== Xenopus laevis svil.L – Supervillin isoform X1 [A0A8J1KWT2] ==

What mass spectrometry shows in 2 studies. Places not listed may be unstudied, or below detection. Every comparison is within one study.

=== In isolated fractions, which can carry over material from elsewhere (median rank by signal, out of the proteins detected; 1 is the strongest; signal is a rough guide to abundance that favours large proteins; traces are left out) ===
* egg extract, sucrose gradient fraction — #320 of 2000 (1 study)

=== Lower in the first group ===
* dexamethasone (24 h) vs not induced, in Xenopus laevis A6-MCI kidney epithelial cells (inducible Multicilin): 1.6× (n=3)
* dexamethasone (48 h) vs not induced, in Xenopus laevis A6-MCI kidney epithelial cells (inducible Multicilin): 2.1× (n=3)
* dexamethasone (72 h) vs not induced, in Xenopus laevis A6-MCI kidney epithelial cells (inducible Multicilin): 2.3× (n=3)